## HSP90B1 Histidine kinase/HSP90-like ATPase domain-containing protein in Felis catus [A0ABI7Y6C6]

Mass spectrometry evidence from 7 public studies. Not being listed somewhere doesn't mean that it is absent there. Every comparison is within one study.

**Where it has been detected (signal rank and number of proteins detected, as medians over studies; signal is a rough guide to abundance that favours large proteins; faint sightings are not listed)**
  oocytes	#22 of 3200 (1 study)
  renal cortex	#37 of 2600 (1 study)
  renal medulla	#53 of 2400 (1 study)
  brain	#180 of 1300 (1 study)
  blood serum	#230 of 1600 (1 study)
  heart	#160 of 530 (1 study)
  connective tissue	#1100 of 1800 (1 study)

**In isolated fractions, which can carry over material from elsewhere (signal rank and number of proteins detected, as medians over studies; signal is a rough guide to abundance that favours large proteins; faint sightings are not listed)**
  kidney, amyloid fibril extract	#19 of 390 (1 study)